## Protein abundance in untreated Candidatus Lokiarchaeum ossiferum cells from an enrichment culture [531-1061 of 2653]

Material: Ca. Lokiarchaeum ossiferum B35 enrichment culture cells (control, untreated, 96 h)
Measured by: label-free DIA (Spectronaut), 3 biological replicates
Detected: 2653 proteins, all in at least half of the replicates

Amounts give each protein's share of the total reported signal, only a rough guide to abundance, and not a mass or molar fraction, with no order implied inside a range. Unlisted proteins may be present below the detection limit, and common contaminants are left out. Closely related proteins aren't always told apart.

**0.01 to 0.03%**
Gene or accession	Protein name
GNAMCCOK_00028	hypothetical protein
GNAMCCOK_00057	hypothetical protein
GNAMCCOK_00058	hypothetical protein
GNAMCCOK_00070	Methionine--tRNA ligase
GNAMCCOK_00088	hypothetical protein
GNAMCCOK_00099	hypothetical protein
GNAMCCOK_00100	hypothetical protein
GNAMCCOK_00116	hypothetical protein
GNAMCCOK_00119	Bifunctional protein GlmU
GNAMCCOK_00163	N(4)-bis(aminopropyl)spermidine synthase
GNAMCCOK_00177	S-adenosylmethionine decarboxylase proenzyme
GNAMCCOK_00187	Ion-translocating oxidoreductase complex subunit B
GNAMCCOK_00212	hypothetical protein
GNAMCCOK_00215	hypothetical protein
GNAMCCOK_00300	Ion-translocating oxidoreductase complex subunit B
GNAMCCOK_00319	2-oxoacid:ferredoxin oxidoreductase subunit alpha
GNAMCCOK_00353	hypothetical protein
GNAMCCOK_00366	hypothetical protein
GNAMCCOK_00368	Ferredoxin--NADP reductase
GNAMCCOK_00373	hypothetical protein
GNAMCCOK_00394	Cysteine desulfurase
GNAMCCOK_00404	Vitamin B12 import ATP-binding protein BtuD
GNAMCCOK_00413	hypothetical protein
GNAMCCOK_00420	hypothetical protein
GNAMCCOK_00477	hypothetical protein
GNAMCCOK_00485	RNA polymerase-associated protein RapA
GNAMCCOK_00507	hypothetical protein
GNAMCCOK_00525	hypothetical protein
GNAMCCOK_00537	Peroxyureidoacrylate/ureidoacrylate amidohydrolase RutB
GNAMCCOK_00573	hypothetical protein
GNAMCCOK_00575	Putative D-alanyl-D-alanine carboxypeptidase
GNAMCCOK_00609	hypothetical protein
GNAMCCOK_00612	hypothetical protein
GNAMCCOK_00638	hypothetical protein
GNAMCCOK_00647	hypothetical protein
GNAMCCOK_00650	Modification methylase MthZI
GNAMCCOK_00667	putative KH and PIN-domain containing protein
GNAMCCOK_00671	hypothetical protein
GNAMCCOK_00690	Peroxiredoxin
GNAMCCOK_00721	hypothetical protein
GNAMCCOK_00723	hypothetical protein
GNAMCCOK_00724	hypothetical protein
GNAMCCOK_00726	Phosphoglucosamine mutase
GNAMCCOK_00732	hypothetical protein
GNAMCCOK_00735	hypothetical protein
GNAMCCOK_00736	hypothetical protein
GNAMCCOK_00737	hypothetical protein
GNAMCCOK_00814	hypothetical protein
GNAMCCOK_00838	hypothetical protein
GNAMCCOK_00847	hypothetical protein
GNAMCCOK_00849	hypothetical protein
GNAMCCOK_00864	hypothetical protein
GNAMCCOK_00867	hypothetical protein
GNAMCCOK_00896	hypothetical protein
GNAMCCOK_00920	hypothetical protein
GNAMCCOK_00949	hypothetical protein
GNAMCCOK_00963	TATA-box-binding protein
GNAMCCOK_00968	hypothetical protein
GNAMCCOK_00973	hypothetical protein
GNAMCCOK_00974	hypothetical protein
GNAMCCOK_00978	hypothetical protein
GNAMCCOK_00986	Protein-glutamate methylesterase/protein-glutamine glutaminase
GNAMCCOK_00988	hypothetical protein
GNAMCCOK_00990	hypothetical protein
GNAMCCOK_00991	Chemotaxis protein CheY
GNAMCCOK_00992	hypothetical protein
GNAMCCOK_01016	hypothetical protein
GNAMCCOK_01037	hypothetical protein
GNAMCCOK_01113	hypothetical protein
GNAMCCOK_01154	Histidine ammonia-lyase
GNAMCCOK_01156	Formate--tetrahydrofolate ligase
GNAMCCOK_01180	hypothetical protein
GNAMCCOK_01189	hypothetical protein
GNAMCCOK_01194	UvrABC system protein B
GNAMCCOK_01229	Serine/threonine-protein kinase PknD
GNAMCCOK_01232	Protease HtpX
GNAMCCOK_01235	hypothetical protein
GNAMCCOK_01267	hypothetical protein
GNAMCCOK_01287	putative translation initiation factor IF-2
GNAMCCOK_01352	hypothetical protein
GNAMCCOK_01372	hypothetical protein
GNAMCCOK_01392	Chaperone protein DnaJ
GNAMCCOK_01408	hypothetical protein
GNAMCCOK_01429	hypothetical protein
GNAMCCOK_01430	Phosphoglycolate phosphatase
GNAMCCOK_01435	hypothetical protein
GNAMCCOK_01442	hypothetical protein
GNAMCCOK_01443	endonuclease 4
GNAMCCOK_01445	hypothetical protein
GNAMCCOK_01451	Inosine-5'-monophosphate dehydrogenase
GNAMCCOK_01452	hypothetical protein
GNAMCCOK_01460	hypothetical protein
GNAMCCOK_01465	hypothetical protein
GNAMCCOK_01479	Cell division protein C
GNAMCCOK_01511	hypothetical protein
GNAMCCOK_01517	Maltodextrin phosphorylase
GNAMCCOK_01550	hypothetical protein
GNAMCCOK_01565	Translation initiation factor 2 subunit alpha
GNAMCCOK_01570	DNA polymerase sliding clamp
GNAMCCOK_01587	DNA-directed RNA polymerase subunit A'
GNAMCCOK_01588	hypothetical protein
GNAMCCOK_01629	Ubiquinone biosynthesis O-methyltransferase, mitochondrial
GNAMCCOK_01645	hypothetical protein
GNAMCCOK_01649	hypothetical protein
GNAMCCOK_01665	hypothetical protein
GNAMCCOK_01667	hypothetical protein
GNAMCCOK_01671	hypothetical protein
GNAMCCOK_01694	hypothetical protein
GNAMCCOK_01702	Cysteine desulfurase IscS 2
GNAMCCOK_01709	hypothetical protein
GNAMCCOK_01723	putative protein
GNAMCCOK_01735	hypothetical protein
GNAMCCOK_01764	Vitamin B12 import ATP-binding protein BtuD
GNAMCCOK_01765	hypothetical protein
GNAMCCOK_01784	hypothetical protein
GNAMCCOK_01804	Vitamin B12 import ATP-binding protein BtuD
GNAMCCOK_01811	Methionine aminopeptidase 1, mitochondrial
GNAMCCOK_01820	hypothetical protein
GNAMCCOK_01821	hypothetical protein
GNAMCCOK_01828	hypothetical protein
GNAMCCOK_01834	Coenzyme A biosynthesis bifunctional protein CoaBC
GNAMCCOK_01837	hypothetical protein
GNAMCCOK_01846	Isoleucine--tRNA ligase
GNAMCCOK_01853	hypothetical protein
GNAMCCOK_01883	hypothetical protein
GNAMCCOK_01898	hypothetical protein
GNAMCCOK_01901	Putative snRNP Sm-like protein
GNAMCCOK_01903	2-isopropylmalate synthase
GNAMCCOK_01905	GPN-loop GTPase
GNAMCCOK_01918	hypothetical protein
GNAMCCOK_01968	hypothetical protein
GNAMCCOK_01997	Replication factor C small subunit
GNAMCCOK_02003	Glutamate--tRNA ligase
GNAMCCOK_02014	hypothetical protein
GNAMCCOK_02017	Sulfur carrier protein TusA
GNAMCCOK_02019	hypothetical protein
GNAMCCOK_02027	hypothetical protein
GNAMCCOK_02038	hypothetical protein
GNAMCCOK_02041	hypothetical protein
GNAMCCOK_02046	Photosystem I iron-sulfur center
GNAMCCOK_02048	H(2):CoB-CoM heterodisulfide,ferredoxin reductase subunit A
GNAMCCOK_02049	H(2):CoB-CoM heterodisulfide,ferredoxin reductase subunit B
GNAMCCOK_02070	hypothetical protein
GNAMCCOK_02077	Pyruvoyl-dependent arginine decarboxylase
GNAMCCOK_02087	Transcription factor E
GNAMCCOK_02088	hypothetical protein
GNAMCCOK_02136	putative ABC transporter ATP-binding protein
GNAMCCOK_02140	hypothetical protein
GNAMCCOK_02145	hypothetical protein
GNAMCCOK_02155	DNA-directed RNA polymerase subunit beta
GNAMCCOK_02200	hypothetical protein
GNAMCCOK_02202	hypothetical protein
GNAMCCOK_02203	ATP-dependent zinc metalloprotease FtsH
GNAMCCOK_02204	hypothetical protein
GNAMCCOK_02233	Tungsten-containing aldehyde ferredoxin oxidoreductase
GNAMCCOK_02255	Glutamyl-tRNA(Gln) amidotransferase subunit D
GNAMCCOK_02256	hypothetical protein
GNAMCCOK_02264	Carboxy-S-adenosyl-L-methionine synthase
GNAMCCOK_02265	Sulfhydrogenase 2 subunit gamma
GNAMCCOK_02269	Fibrillarin-like rRNA/tRNA 2'-O-methyltransferase
GNAMCCOK_02310	Proteasome-activating nucleotidase
GNAMCCOK_02345	hypothetical protein
GNAMCCOK_02357	hypothetical protein
GNAMCCOK_02392	3-hydroxypropionyl-coenzyme A dehydratase
GNAMCCOK_02419	hypothetical protein
GNAMCCOK_02421	hypothetical protein
GNAMCCOK_02424	Succinyl-diaminopimelate desuccinylase
GNAMCCOK_02436	hypothetical protein
GNAMCCOK_02448	hypothetical protein
GNAMCCOK_02470	hypothetical protein
GNAMCCOK_02479	hypothetical protein
GNAMCCOK_02495	hypothetical protein
GNAMCCOK_02570	50S ribosomal protein L37Ae
GNAMCCOK_02573	Exosome complex component Rrp4
GNAMCCOK_02576	Proteasome subunit alpha
GNAMCCOK_02584	hypothetical protein
GNAMCCOK_02587	hypothetical protein
GNAMCCOK_02589	hypothetical protein
GNAMCCOK_02590	hypothetical protein
GNAMCCOK_02626	hypothetical protein
GNAMCCOK_02628	hypothetical protein
GNAMCCOK_02645	hypothetical protein
GNAMCCOK_02670	hypothetical protein
GNAMCCOK_02697	hypothetical protein
GNAMCCOK_02705	hypothetical protein
GNAMCCOK_02717	hypothetical protein
GNAMCCOK_02724	Thermosome subunit alpha
GNAMCCOK_02735	tRNA-2-methylthio-N(6)-dimethylallyladenosine synthase
GNAMCCOK_02750	Vitamin B12 import ATP-binding protein BtuD
GNAMCCOK_02751	Lysine--tRNA ligase
GNAMCCOK_02753	hypothetical protein
GNAMCCOK_02757	hypothetical protein
GNAMCCOK_02767	GTP cyclohydrolase 1 type 2
GNAMCCOK_02779	Ribonuclease J
GNAMCCOK_02781	Adenine phosphoribosyltransferase
GNAMCCOK_02791	hypothetical protein
GNAMCCOK_02794	hypothetical protein
GNAMCCOK_02796	hypothetical protein
GNAMCCOK_02820	hypothetical protein
GNAMCCOK_02822	hypothetical protein
GNAMCCOK_02829	hypothetical protein
GNAMCCOK_02831	hypothetical protein
GNAMCCOK_02833	hypothetical protein
GNAMCCOK_02841	hypothetical protein
GNAMCCOK_02872	hypothetical protein
GNAMCCOK_02922	hypothetical protein
GNAMCCOK_02923	hypothetical protein
GNAMCCOK_02925	hypothetical protein
GNAMCCOK_02928	hypothetical protein
GNAMCCOK_02937	hypothetical protein
GNAMCCOK_02945	hypothetical protein
GNAMCCOK_02948	hypothetical protein
GNAMCCOK_02962	hypothetical protein
GNAMCCOK_02969	hypothetical protein
GNAMCCOK_02970	hypothetical protein
GNAMCCOK_02978	hypothetical protein
GNAMCCOK_03001	hypothetical protein
GNAMCCOK_03005	hypothetical protein
GNAMCCOK_03006	hypothetical protein
GNAMCCOK_03008	hypothetical protein
GNAMCCOK_03009	Xaa-Pro dipeptidase
GNAMCCOK_03041	ATP-dependent Clp protease ATP-binding subunit ClpX
GNAMCCOK_03042	Tryptophan--tRNA ligase
GNAMCCOK_03045	hypothetical protein
GNAMCCOK_03073	hypothetical protein
GNAMCCOK_03156	tRNA 5-carboxymethoxyuridine methyltransferase
GNAMCCOK_03159	hypothetical protein
GNAMCCOK_03161	Crotonobetainyl-CoA reductase
GNAMCCOK_03181	hypothetical protein
GNAMCCOK_03233	hypothetical protein
GNAMCCOK_03234	hypothetical protein
GNAMCCOK_03239	hypothetical protein
GNAMCCOK_03271	hypothetical protein
GNAMCCOK_03277	hypothetical protein
GNAMCCOK_03280	hypothetical protein
GNAMCCOK_03298	hypothetical protein
GNAMCCOK_03300	hypothetical protein
GNAMCCOK_03326	hypothetical protein
GNAMCCOK_03331	hypothetical protein
GNAMCCOK_03358	hypothetical protein
GNAMCCOK_03380	hypothetical protein
GNAMCCOK_03385	Anaerobic glycerol-3-phosphate dehydrogenase subunit B
GNAMCCOK_03395	Elongation factor Tu
GNAMCCOK_03405	hypothetical protein
GNAMCCOK_03424	hypothetical protein
GNAMCCOK_03428	hypothetical protein
GNAMCCOK_03434	Xaa-Pro dipeptidase
GNAMCCOK_03474	DNA-binding protein HMt-2
GNAMCCOK_03478	hypothetical protein
GNAMCCOK_03507	hypothetical protein
GNAMCCOK_03530	Cysteine--tRNA ligase
GNAMCCOK_03551	Putative nickel-responsive regulator
GNAMCCOK_03561	Sulfide dehydrogenase subunit beta
GNAMCCOK_03565	hypothetical protein
GNAMCCOK_03581	50S ribosomal protein L19e
GNAMCCOK_03585	hypothetical protein
GNAMCCOK_03588	hypothetical protein
GNAMCCOK_03593	hypothetical protein
GNAMCCOK_03610	Glycine cleavage system H protein
GNAMCCOK_03621	Inorganic pyrophosphatase
GNAMCCOK_03633	UDP-4-amino-4-deoxy-L-arabinose--oxoglutarate aminotransferase
GNAMCCOK_03645	hypothetical protein
GNAMCCOK_03649	hypothetical protein
GNAMCCOK_03666	hypothetical protein
GNAMCCOK_03672	Ribose 1,5-bisphosphate isomerase
GNAMCCOK_03674	N5-carboxyaminoimidazole ribonucleotide mutase
GNAMCCOK_03675	HTH-type sugar sensing transcriptional regulator TrmBL1
GNAMCCOK_03683	hypothetical protein
GNAMCCOK_03718	2-iminobutanoate/2-iminopropanoate deaminase
GNAMCCOK_03730	hypothetical protein
GNAMCCOK_03736	hypothetical protein
GNAMCCOK_03745	Proline--tRNA ligase
GNAMCCOK_03766	hypothetical protein
GNAMCCOK_03796	hypothetical protein
GNAMCCOK_03802	hypothetical protein
GNAMCCOK_03809	hypothetical protein
GNAMCCOK_03811	hypothetical protein
GNAMCCOK_03812	Geranylfarnesyl diphosphate synthase
GNAMCCOK_03823	hypothetical protein
GNAMCCOK_03907	hypothetical protein
GNAMCCOK_03921	hypothetical protein
GNAMCCOK_03966	hypothetical protein
GNAMCCOK_03967	hypothetical protein
GNAMCCOK_03978	NH(3)-dependent NAD(+) synthetase
GNAMCCOK_03979	hypothetical protein
GNAMCCOK_03982	hypothetical protein
GNAMCCOK_03985	hypothetical protein
GNAMCCOK_03986	D-aminoacyl-tRNA deacylase
GNAMCCOK_03988	Arsenate reductase
GNAMCCOK_03990	Translation initiation factor 2 subunit gamma
GNAMCCOK_04004	Vitamin B12 import ATP-binding protein BtuD
GNAMCCOK_04023	hypothetical protein
GNAMCCOK_04024	GDP-L-fucose synthase
GNAMCCOK_04030	Argininosuccinate lyase
GNAMCCOK_04031	Phosphoribosylformylglycinamidine cyclo-ligase
GNAMCCOK_04048	Translation initiation factor 5A
GNAMCCOK_04057	Nickel-responsive regulator
GNAMCCOK_04065	hypothetical protein
GNAMCCOK_04066	hypothetical protein
GNAMCCOK_04071	hypothetical protein
GNAMCCOK_04073	hypothetical protein
GNAMCCOK_04077	50S ribosomal protein L18e
GNAMCCOK_04104	Glycerol kinase
GNAMCCOK_04115	hypothetical protein
GNAMCCOK_04154	hypothetical protein
GNAMCCOK_04166	hypothetical protein
GNAMCCOK_04173	V-type proton ATPase subunit E
GNAMCCOK_04174	V-type ATP synthase alpha chain
GNAMCCOK_04191	hypothetical protein
GNAMCCOK_04192	hypothetical protein
GNAMCCOK_04194	Vitamin B12 import ATP-binding protein BtuD
GNAMCCOK_04199	hypothetical protein
GNAMCCOK_04205	hypothetical protein
GNAMCCOK_04212	Ferredoxin--NADP reductase
GNAMCCOK_04213	L-2-hydroxyglutarate dehydrogenase
GNAMCCOK_04220	hypothetical protein
GNAMCCOK_04225	Glutamate--cysteine ligase
GNAMCCOK_04232	Methionine aminopeptidase
GNAMCCOK_04252	hypothetical protein
GNAMCCOK_04253	hypothetical protein
GNAMCCOK_04254	2-methylisocitrate lyase
GNAMCCOK_04276	hypothetical protein
GNAMCCOK_04279	Ribose-phosphate pyrophosphokinase
GNAMCCOK_04281	Potassium-transporting ATPase ATP-binding subunit
GNAMCCOK_04286	hypothetical protein
GNAMCCOK_04289	hypothetical protein
GNAMCCOK_04290	hypothetical protein
GNAMCCOK_04346	UDP-N-acetylglucosamine 2-epimerase
GNAMCCOK_04354	GDP-mannose 4,6-dehydratase
GNAMCCOK_04356	hypothetical protein
GNAMCCOK_04358	GDP-mannose 4,6-dehydratase
GNAMCCOK_04367	hypothetical protein
GNAMCCOK_04369	hypothetical protein
GNAMCCOK_04375	hypothetical protein
GNAMCCOK_04390	hypothetical protein
GNAMCCOK_04403	hypothetical protein
GNAMCCOK_04423	hypothetical protein
GNAMCCOK_04434	hypothetical protein
GNAMCCOK_04456	hypothetical protein
GNAMCCOK_04467	Glutamate dehydrogenase
GNAMCCOK_04481	hypothetical protein
GNAMCCOK_04485	hypothetical protein
GNAMCCOK_04495	hypothetical protein
GNAMCCOK_04505	hypothetical protein
GNAMCCOK_04510	2-succinylbenzoate--CoA ligase
GNAMCCOK_04517	hypothetical protein
GNAMCCOK_04535	hypothetical protein
GNAMCCOK_04538	Thiol-disulfide oxidoreductase ResA
GNAMCCOK_04544	hypothetical protein
GNAMCCOK_04552	Asparagine--tRNA ligase
GNAMCCOK_04558	hypothetical protein
GNAMCCOK_04569	hypothetical protein
GNAMCCOK_04584	hypothetical protein
GNAMCCOK_04586	hypothetical protein
GNAMCCOK_04589	hypothetical protein
GNAMCCOK_04596	hypothetical protein
GNAMCCOK_04604	hypothetical protein
GNAMCCOK_04619	Coenzyme F420:L-glutamate ligase
GNAMCCOK_04622	DNA gyrase subunit B
GNAMCCOK_04654	hypothetical protein
GNAMCCOK_04674	hypothetical protein
GNAMCCOK_04704	hypothetical protein
GNAMCCOK_04715	hypothetical protein
GNAMCCOK_04718	Vitamin B12 import ATP-binding protein BtuD
GNAMCCOK_04728	hypothetical protein
GNAMCCOK_04730	hypothetical protein
GNAMCCOK_04732	hypothetical protein
GNAMCCOK_04745	hypothetical protein
GNAMCCOK_04752	hypothetical protein
GNAMCCOK_04759	NADPH dehydrogenase
GNAMCCOK_04769	hypothetical protein
GNAMCCOK_04773	Orotate phosphoribosyltransferase
GNAMCCOK_04807	Homoserine O-acetyltransferase
GNAMCCOK_04838	Protein-glutamate methylesterase/protein-glutamine glutaminase
GNAMCCOK_04840	hypothetical protein
GNAMCCOK_04843	Ferredoxin--NADP reductase
GNAMCCOK_04844	hypothetical protein
GNAMCCOK_04847	hypothetical protein
GNAMCCOK_04854	hypothetical protein
GNAMCCOK_04855	hypothetical protein
GNAMCCOK_04866	hypothetical protein
GNAMCCOK_04890	hypothetical protein
GNAMCCOK_04910	hypothetical protein
GNAMCCOK_04912	Cobyric acid synthase
GNAMCCOK_04913	Histidinol-phosphate aminotransferase
GNAMCCOK_04945	hypothetical protein
GNAMCCOK_04950	hypothetical protein
GNAMCCOK_04959	hypothetical protein
GNAMCCOK_04972	hypothetical protein
GNAMCCOK_04979	N(1)-aminopropylagmatine ureohydrolase
GNAMCCOK_05009	Anaerobic nitric oxide reductase flavorubredoxin
GNAMCCOK_05016	hypothetical protein
GNAMCCOK_05038	hypothetical protein
GNAMCCOK_05042	hypothetical protein
GNAMCCOK_05058	VCP-like ATPase
GNAMCCOK_05069	hypothetical protein
GNAMCCOK_05096	DNA topoisomerase 1
GNAMCCOK_05124	hypothetical protein
GNAMCCOK_05159	hypothetical protein

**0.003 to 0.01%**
Gene or accession	Description
GNAMCCOK_00065	Beta-galactosidase
GNAMCCOK_00101	hypothetical protein
GNAMCCOK_00130	hypothetical protein
GNAMCCOK_00133	hypothetical protein
GNAMCCOK_00134	N(1)-aminopropylagmatine ureohydrolase
GNAMCCOK_00135	putative deoxyhypusine synthase
GNAMCCOK_00136	hypothetical protein
GNAMCCOK_00337	hypothetical protein
GNAMCCOK_00348	hypothetical protein
GNAMCCOK_00414	hypothetical protein
GNAMCCOK_00415	hypothetical protein
GNAMCCOK_00567	hypothetical protein
GNAMCCOK_00622	2,3-bisphosphoglycerate-independent phosphoglycerate mutase
GNAMCCOK_00693	hypothetical protein
GNAMCCOK_00694	Dihydromethanophenazine:CoB--CoM heterodisulfide reductase subunit D
GNAMCCOK_00747	Quinolinate synthase A
GNAMCCOK_00774	hypothetical protein
GNAMCCOK_00812	Protein/nucleic acid deglycase HchA
GNAMCCOK_00840	hypothetical protein
GNAMCCOK_00846	hypothetical protein
GNAMCCOK_00898	hypothetical protein
GNAMCCOK_00954	hypothetical protein
GNAMCCOK_01005	hypothetical protein
GNAMCCOK_01164	hypothetical protein
GNAMCCOK_01175	Translation initiation factor 6
GNAMCCOK_01191	hypothetical protein
GNAMCCOK_01193	UvrABC system protein A
GNAMCCOK_01274	hypothetical protein
GNAMCCOK_01325	hypothetical protein
GNAMCCOK_01346	hypothetical protein
GNAMCCOK_01356	hypothetical protein
GNAMCCOK_01369	CTP synthase
GNAMCCOK_01377	hypothetical protein
GNAMCCOK_01413	hypothetical protein
GNAMCCOK_01427	hypothetical protein
GNAMCCOK_01563	putative HTH-type transcriptional regulator
GNAMCCOK_01596	DNA polymerase 1
GNAMCCOK_01762	hypothetical protein
GNAMCCOK_01814	hypothetical protein
GNAMCCOK_01835	DNA topoisomerase 6 subunit B
GNAMCCOK_01839	Isoleucine--tRNA ligase
GNAMCCOK_01934	hypothetical protein
GNAMCCOK_01965	hypothetical protein
GNAMCCOK_02002	hypothetical protein
GNAMCCOK_02035	hypothetical protein
GNAMCCOK_02050	H(2)/formate:CoB-CoM heterodisulfide,ferredoxin reductase subunit C1
GNAMCCOK_02064	hypothetical protein
GNAMCCOK_02218	hypothetical protein
GNAMCCOK_02228	Glutamyl-tRNA(Gln) amidotransferase subunit E
GNAMCCOK_02249	hypothetical protein
GNAMCCOK_02268	hypothetical protein
GNAMCCOK_02420	hypothetical protein
GNAMCCOK_02451	glycine dehydrogenase (decarboxylating) subunit 1
GNAMCCOK_02467	hypothetical protein
GNAMCCOK_02477	hypothetical protein
GNAMCCOK_02480	hypothetical protein
GNAMCCOK_02500	Phenylalanine--tRNA ligase alpha subunit
GNAMCCOK_02581	Succinyl-diaminopimelate desuccinylase
GNAMCCOK_02595	hypothetical protein
GNAMCCOK_02611	Endonuclease MutS2
GNAMCCOK_02627	hypothetical protein
GNAMCCOK_02684	hypothetical protein
GNAMCCOK_02714	hypothetical protein
GNAMCCOK_02774	hypothetical protein
GNAMCCOK_02832	Serine/threonine-protein kinase PknD
GNAMCCOK_02866	hypothetical protein
GNAMCCOK_02880	hypothetical protein
GNAMCCOK_02983	Uracil-DNA glycosylase
GNAMCCOK_03049	hypothetical protein
GNAMCCOK_03075	HTH-type transcriptional regulator SgrR
GNAMCCOK_03092	hypothetical protein
GNAMCCOK_03106	Outer membrane protein assembly factor BamB
GNAMCCOK_03121	ATP phosphoribosyltransferase
GNAMCCOK_03329	Thiosulfate sulfurtransferase GlpE
GNAMCCOK_03336	hypothetical protein
GNAMCCOK_03372	hypothetical protein
GNAMCCOK_03384	hypothetical protein
GNAMCCOK_03471	hypothetical protein
GNAMCCOK_03558	hypothetical protein
GNAMCCOK_03598	hypothetical protein
GNAMCCOK_03604	hypothetical protein
GNAMCCOK_03613	hypothetical protein
GNAMCCOK_03624	Protease HtpX
GNAMCCOK_03651	hypothetical protein
GNAMCCOK_03716	Tryptophanase
GNAMCCOK_03741	hypothetical protein
GNAMCCOK_03751	Arginine--tRNA ligase
GNAMCCOK_03814	hypothetical protein
GNAMCCOK_03816	Phosphodiesterase
GNAMCCOK_03853	hypothetical protein
GNAMCCOK_03893	Carnitine operon protein CaiE
GNAMCCOK_03905	Putative methylthioribose-1-phosphate isomerase
GNAMCCOK_03911	D-alanine--D-alanine ligase
GNAMCCOK_03927	hypothetical protein
GNAMCCOK_03968	Protein-glutamate methylesterase/protein-glutamine glutaminase
GNAMCCOK_03981	hypothetical protein
GNAMCCOK_03994	Alanine--tRNA ligase
GNAMCCOK_03997	Chromosome partition protein Smc
GNAMCCOK_04016	Replication factor C small subunit
GNAMCCOK_04039	Carbamoyl-phosphate synthase small chain
GNAMCCOK_04044	VCP-like ATPase
GNAMCCOK_04045	Flap endonuclease 1
GNAMCCOK_04054	Protein
GNAMCCOK_04063	Bifunctional protein GlmU
GNAMCCOK_04097	hypothetical protein
GNAMCCOK_04175	V-type ATP synthase beta chain
GNAMCCOK_04185	hypothetical protein
GNAMCCOK_04195	hypothetical protein
GNAMCCOK_04198	hypothetical protein
GNAMCCOK_04204	hypothetical protein
GNAMCCOK_04274	hypothetical protein
GNAMCCOK_04275	D-inositol-3-phosphate glycosyltransferase
GNAMCCOK_04288	hypothetical protein
GNAMCCOK_04352	GDP-mannose 4,6-dehydratase
GNAMCCOK_04353	dTDP-4-dehydrorhamnose 3,5-epimerase
GNAMCCOK_04405	Tubulin-like protein CetZ
GNAMCCOK_04443	hypothetical protein
GNAMCCOK_04466	hypothetical protein
GNAMCCOK_04500	hypothetical protein
GNAMCCOK_04520	hypothetical protein
GNAMCCOK_04523	hypothetical protein
GNAMCCOK_04563	hypothetical protein
GNAMCCOK_04602	Phosphoribosylformylglycinamidine synthase subunit PurL
GNAMCCOK_04657	hypothetical protein
GNAMCCOK_04658	F420-non-reducing hydrogenase vhc iron-sulfur subunit D
GNAMCCOK_04774	hypothetical protein
GNAMCCOK_04809	Regulator of RpoS
GNAMCCOK_04820	DNA repair and recombination protein RadA
GNAMCCOK_04896	hypothetical protein
GNAMCCOK_04948	Type A flavoprotein FprA
GNAMCCOK_04988	hypothetical protein
GNAMCCOK_05137	hypothetical protein